# Sus scrofa CWC25 CWC25 spliceosome associated protein homolog [A0A286ZKR9]

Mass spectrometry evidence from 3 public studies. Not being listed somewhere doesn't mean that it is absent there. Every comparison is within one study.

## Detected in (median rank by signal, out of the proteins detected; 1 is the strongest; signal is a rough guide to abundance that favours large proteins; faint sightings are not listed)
- granulosa cells  rank 2700 of 4300 (1 study)
- pancreas  rank 4500 of 6900 (1 study)
- pancreatic ductal organoids  rank 5600 of 8300 (1 study)